# DCP1 (Decapping protein 1, isoform A) in Drosophila melanogaster

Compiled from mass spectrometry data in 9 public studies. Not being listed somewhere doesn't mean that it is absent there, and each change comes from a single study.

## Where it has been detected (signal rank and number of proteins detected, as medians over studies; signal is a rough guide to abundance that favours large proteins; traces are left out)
• embryo [no. 720 of 1600 (1 study)]
• testis [no. 2200 of 5700 (1 study)]
• head [no. 2500 of 5800 (2 studies, 2500 to 2600)]
• larva [no. 2600 of 5000 (1 study)]
• S2R+ cells [no. 2500 of 4200 (1 study)]
• prepupa [no. 3500 of 6900 (1 study)]
• whole body [no. 3300 of 4900 (2 studies, 2000 to 4700)]

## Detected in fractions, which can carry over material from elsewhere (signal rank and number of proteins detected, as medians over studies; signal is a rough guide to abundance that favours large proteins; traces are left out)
• embryo, nucleus [no. 440 of 3600 (1 study)]

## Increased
• dissected guts of adult male Drosophila melanogaster | P. entomophila infection (6 h) vs uninfected | 1.7x (n=5)
• dissected guts of adult male Drosophila melanogaster | P. entomophila infection (16 h) vs uninfected | 2x (n=5)
• dissected guts of adult female Drosophila melanogaster | P. entomophila infection (16 h) vs uninfected | 3.4x (n=5)